A0A287N1U5 (Lipoxygenase), Hordeum vulgare

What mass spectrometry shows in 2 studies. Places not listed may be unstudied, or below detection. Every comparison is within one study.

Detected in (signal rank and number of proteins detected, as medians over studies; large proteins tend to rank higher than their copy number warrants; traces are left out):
root	rank 360 of 1900 (1 study)
shoot	rank 1200 of 1800 (1 study)

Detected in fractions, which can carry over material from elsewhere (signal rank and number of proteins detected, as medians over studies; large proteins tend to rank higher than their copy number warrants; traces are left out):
root tip, chromosome-depleted fraction	rank 1100 of 4200 (1 study)

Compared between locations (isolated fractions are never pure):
shoot vs root, untreated — Hordeum vulgare — 4.2x lower (n=3)